**PF3D7_0522600 – Inner membrane complex protein, Plasmodium falciparum [Q8I3N7]**

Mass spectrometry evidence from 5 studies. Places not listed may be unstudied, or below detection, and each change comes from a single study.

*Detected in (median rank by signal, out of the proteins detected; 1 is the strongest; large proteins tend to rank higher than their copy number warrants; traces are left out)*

  gametocytes  no. 740 of 4300 (1 study)
  stage V gametocytes  no. 620 of 2300 (1 study)
  cultured cells  no. 1400 of 3800 (2 studies, 1200 to 1600)
  cultured cells (Plasmodium falciparum with Homo sapiens)  no. 1600 of 2500 (1 study)

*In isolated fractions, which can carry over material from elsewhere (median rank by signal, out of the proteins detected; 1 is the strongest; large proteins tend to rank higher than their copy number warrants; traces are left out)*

  gametocytes, 25-35% sucrose fraction  no. 89 of 1600 (1 study)
  gametocytes, 35-45% sucrose fraction  no. 240 of 1700 (1 study)
  gametocytes, 45-60% sucrose fraction  no. 370 of 1700 (1 study)

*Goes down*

  GD1 knockout vs wild type, day 5 — Plasmodium falciparum gametocytes in cultured human red blood cells — 1.9-fold (n=5)
  DPL deletion vs wild type, day 9 — Plasmodium falciparum IGP2 gametocytes in cultured human red blood cells — 2.1-fold (n=4)
  DPL deletion vs wild type, day 12 — Plasmodium falciparum IGP2 gametocytes in cultured human red blood cells — 2-fold (n=4)